IDH3A, Isocitrate dehydrogenase, Canis lupus [E2RHM4]

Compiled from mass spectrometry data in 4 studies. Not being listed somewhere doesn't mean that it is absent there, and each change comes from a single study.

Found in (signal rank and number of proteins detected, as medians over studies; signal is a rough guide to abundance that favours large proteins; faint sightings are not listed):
- mammary tumor [#260 of 2000 (1 study)]
- MDCK cells (Canis lupus familiaris with Influenza A virus) [#400 of 1300 (1 study)]
- SI-6 cells (Canis lupus familiaris with Influenza A virus) [#480 of 1300 (1 study)]
- endothelial colony-forming cells [#1200 of 7200 (1 study)]

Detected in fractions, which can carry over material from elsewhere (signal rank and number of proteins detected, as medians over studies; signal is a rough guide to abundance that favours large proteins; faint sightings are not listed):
- jejunum, mucus [#410 of 3500 (1 study)]
- ileum, mucus [#420 of 3100 (1 study)]
- distal colon, mucus [#470 of 3600 (1 study)]
- duodenum, mucus [#550 of 3300 (1 study)]
- cecum, mucus [#560 of 2700 (1 study)]
- proximal colon, mucus [#800 of 3200 (1 study)]